# CHLRE_05g232950v5 – (1 of 1) K13110 - microfibrillar-associated protein 1 (MFAP1), Chlamydomonas reinhardtii

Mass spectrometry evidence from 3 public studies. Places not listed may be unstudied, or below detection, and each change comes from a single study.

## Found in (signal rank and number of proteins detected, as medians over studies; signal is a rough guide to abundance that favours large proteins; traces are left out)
- cultured cells: no. 3200 of 9200 (2 studies, 2200 to 4200)

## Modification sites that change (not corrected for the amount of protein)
- S130 phosphorylation (CHLRE_05g232950v5): high light for 24 h vs normal light [Chlamydomonas reinhardtii cells grown photoautotrophically in TP medium (strains CC-124, CC-125 and CC-4375 IFT46::YFP)]: 1.9× lower (n=12)
- S134 phosphorylation (CHLRE_05g232950v5): high light for 24 h vs normal light [Chlamydomonas reinhardtii cells grown photoautotrophically in TP medium (strains CC-124, CC-125 and CC-4375 IFT46::YFP)]: 1.8× lower (n=12)